**Abundant-protein-depleted blood plasma proteome of asymptomatic Malian children in the wet season**

Venous blood plasma was collected in October, mid-way through the malaria transmission season, from children aged 7 to 15 in a Malian village with sharply seasonal malaria. None had malaria symptoms when sampled, though some may have carried Plasmodium falciparum without symptoms. Before label-free mass spectrometry, the fourteen most abundant plasma proteins (including albumin, IgG, transferrin, fibrinogen and alpha-2-macroglobulin) were removed with an antibody column, so the amounts here reflect what remained after depletion.

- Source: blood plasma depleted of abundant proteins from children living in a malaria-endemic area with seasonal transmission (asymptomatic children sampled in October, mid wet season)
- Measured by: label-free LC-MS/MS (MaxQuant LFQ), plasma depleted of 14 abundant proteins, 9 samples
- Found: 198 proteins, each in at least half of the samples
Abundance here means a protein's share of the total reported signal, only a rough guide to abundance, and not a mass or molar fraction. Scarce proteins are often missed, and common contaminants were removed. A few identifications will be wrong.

1. ALB	17%
2. A2M	8.1%
3. IGHG1	7.4%
4. C4A	5.6%
5. TF	5.2%
6. CP	3.5%
7. GC	2.9%
8. APOA1	2.2%
9. SERPINA1	2.1%
10. HPX	2.1%
11. IGHM	1.9%
12. SERPINA3	1.8%
13. SERPINC1	1.7%
14. CFH	1.6%
15. C3	1.6%
16. A1BG	1.5%
17. APOH	1.5%
18. TTR	1.3%
19. CFB	1.2%
20. FGA	1.1%
21. IGHG3	1.1%
22. ITIH4	1.1%
23. APOB	1.1%
24. FGB	1%
25. IGHG2	0.99%
26. IGLC2/IGLC3	0.99%
27. ITIH2	0.96%
28. ITIH1	0.87%
29. PLG	0.79%
30. FGG	0.78%
31. AHSG	0.71%
32. KNG1	0.7%
33. SERPING1	0.7%
34. IGHA1	0.7%
35. GSN	0.66%
36. C5	0.6%
37. F2	0.56%
38. IGKC	0.55%
39. VTN	0.55%
40. APOA4	0.53%
41. HRG	0.52%
42. C4BPA	0.49%
43. SERPINF2	0.42%
44. FN1	0.42%, seen in 8 of 9
45. C7	0.41%
46. CLU	0.41%
47. CFI	0.35%
48. IGHG4	0.35%
49. AGT	0.34%
50. AZGP1	0.34%
51. AMBP	0.33%
52. AFM	0.3%
53. C1R	0.3%
54. C6	0.29%
55. ORM2	0.29%
56. SERPINA6	0.27%
57. LRG1	0.23%
58. IGLL5/IGLC1	0.22%, seen in 8 of 9
59. LUM	0.22%
60. APOA2	0.22%
61. C9	0.2%
62. KLKB1	0.2%
63. IGKV3-20	0.2%, seen in 8 of 9
64. F12	0.18%
65. PGLYRP2	0.18%
66. IGHD	0.18%, seen in 8 of 9
67. SERPINF1	0.18%
68. APCS	0.17%
69. C1QB	0.17%, seen in 8 of 9
70. HP	0.16%
71. C8G	0.16%
72. ITIH3	0.16%
73. SERPIND1	0.15%
74. C1S	0.13%
75. CD5L	0.13%
76. C2	0.12%
77. RBP4	0.12%
78. ORM1	0.12%, seen in 8 of 9
79. APOE	0.11%
80. IGFALS	0.11%, seen in 8 of 9
81. IGKV2-28/IGKV2D-28	0.11%, seen in 8 of 9
82. SERPINA4	0.11%
83. CPN2	0.11%
84. CLEC3B	0.11%
85. C1QA	0.1%
86. C8B	0.098%
87. C4B	0.096%, seen in 8 of 9
88. FCN3	0.083%, seen in 8 of 9
89. SERPINA7	0.081%
90. C8A	0.075%
91. JCHAIN	0.075%
92. CPN1	0.073%
93. ECM1	0.067%
94. C1QC	0.067%, seen in 8 of 9
95. IGHV3-74	0.061%, seen in 8 of 9
96. IGHA2	0.061%, seen in 6 of 9
97. SHBG	0.06%
98. IGHV3-72	0.056%, seen in 8 of 9
99. FETUB	0.056%
100. PROS1	0.055%
101. IGHV4-38-2	0.053%, seen in 8 of 9
102. IGHV3-30-5/IGHV3-30	0.051%
103. CPB2	0.049%
104. BCHE	0.045%
105. F5	0.042%, seen in 8 of 9
106. CFP	0.04%, seen in 8 of 9
107. FCGBP	0.04%, seen in 8 of 9
108. GPX3	0.038%
109. HPR	0.037%, seen in 8 of 9
110. IGLV3-10	0.036%, seen in 7 of 9
111. C1RL	0.035%
112. HGFAC	0.033%
113. SERPINA10	0.032%, seen in 8 of 9
114. BTD	0.032%, seen in 8 of 9
115. IGKV2-24	0.03%, seen in 7 of 9
116. ATRN	0.029%
117. PON1	0.029%
118. IGHV3-9	0.028%, seen in 7 of 9
119. CD14	0.027%, seen in 8 of 9
120. IGHV5-51	0.027%
121. SELL	0.027%
122. C4BPB	0.026%
123. IGLV3-21	0.025%, seen in 5 of 9
124. HABP2	0.025%, seen in 8 of 9
125. ACTB	0.025%
126. F10	0.024%, seen in 6 of 9
127. MST1	0.022%, seen in 8 of 9
128. LGALS3BP	0.022%, seen in 8 of 9
129. F13A1	0.02%
130. APOC3	0.019%
131. SERPINA5	0.018%
132. IGKV3-11/IGKV3D-11	0.018%, seen in 7 of 9
133. IGLV3-19	0.018%, seen in 6 of 9
134. F13B	0.018%, seen in 8 of 9
135. IGLV2-11	0.018%, seen in 5 of 9
136. PZP	0.017%, seen in 7 of 9
137. QSOX1	0.016%, seen in 8 of 9
138. B2M	0.016%, seen in 6 of 9
139. APOL1	0.015%
140. LBP	0.015%
141. CD44	0.015%, seen in 8 of 9
142. FBLN1	0.014%, seen in 8 of 9
143. MBL2	0.014%, seen in 7 of 9
144. SELENOP	0.014%, seen in 8 of 9
145. IGHV1-2	0.013%, seen in 6 of 9
146. VWF	0.013%, seen in 6 of 9
147. PI16	0.013%, seen in 8 of 9
148. PRG4	0.013%, seen in 7 of 9
149. IGHV1-69	0.013%, seen in 5 of 9
150. F11	0.012%, seen in 8 of 9
151. IGHV3-15	0.012%, seen in 6 of 9
152. IGFBP3	0.012%, seen in 8 of 9
153. LPA	0.011%, seen in 6 of 9
154. TNXB	0.011%, seen in 7 of 9
155. IGHV3-49	0.01%, seen in 6 of 9
156. HBA1	0.01%
157. SAA4	0.0097%, seen in 6 of 9
158. LILRA3	0.0097%, seen in 6 of 9
159. IGLV7-46	0.0096%, seen in 5 of 9
160. HBB	0.0087%, seen in 7 of 9
161. CFHR2	0.0085%, seen in 7 of 9
162. CNDP1	0.0084%, seen in 6 of 9
163. LCAT	0.0083%, seen in 6 of 9
164. MASP1	0.0078%, seen in 8 of 9
165. PLTP	0.0078%, seen in 7 of 9
166. IGKV2-30/IGKV2D-30	0.0078%, seen in 6 of 9
167. GGH	0.0077%, seen in 6 of 9
168. ADIPOQ	0.0075%, seen in 8 of 9
169. A0A0G2JRQ6 (Ig-like domain-containing protein)	0.0073%, seen in 6 of 9
170. IGHV4-28	0.0073%, seen in 5 of 9
171. VASN	0.0073%, seen in 7 of 9
172. F9	0.0073%, seen in 7 of 9
173. TGFBI	0.007%, seen in 8 of 9
174. APOC1	0.0067%, seen in 6 of 9
175. VCAM1	0.0066%
176. LCP1	0.0059%, seen in 8 of 9
177. CFHR1	0.0059%, seen in 6 of 9
178. CFD	0.0058%, seen in 8 of 9
179. LYVE1	0.0057%, seen in 6 of 9
180. POSTN	0.0045%, seen in 6 of 9
181. PROZ	0.0044%, seen in 6 of 9
182. ANPEP	0.0042%, seen in 7 of 9
183. FCGR3A	0.0038%, seen in 5 of 9
184. IGHV1-24	0.0037%, seen in 6 of 9
185. ICAM1	0.0036%, seen in 7 of 9
186. CD163	0.0034%, seen in 5 of 9
187. NCAM1	0.0034%, seen in 6 of 9
188. IGKV1-27	0.0033%, seen in 5 of 9
189. ENPP2	0.0032%, seen in 5 of 9
190. CST3	0.003%, seen in 5 of 9
191. CSF1R	0.0029%, seen in 5 of 9
192. CRTAC1	0.0027%, seen in 6 of 9
193. APOD	0.0026%, seen in 5 of 9
194. DBH	0.0024%, seen in 5 of 9
195. PEPD	0.0022%, seen in 6 of 9
196. GPLD1	0.002%, seen in 5 of 9
197. LAMP2	0.002%, seen in 5 of 9
198. MAN1A1	0.0018%, seen in 5 of 9

Albumin, alpha-2-macroglobulin, immunoglobulins and transferrin still rank at the top even though they were targets of depletion, which is typical because removal is incomplete. Values are shares of the total protein signal, not absolute amounts. Below them sit the familiar classes of plasma proteins made by the liver: complement factors, serpin protease inhibitors, apolipoproteins, coagulation factors and transport proteins such as hemopexin, ceruloplasmin and vitamin D-binding protein.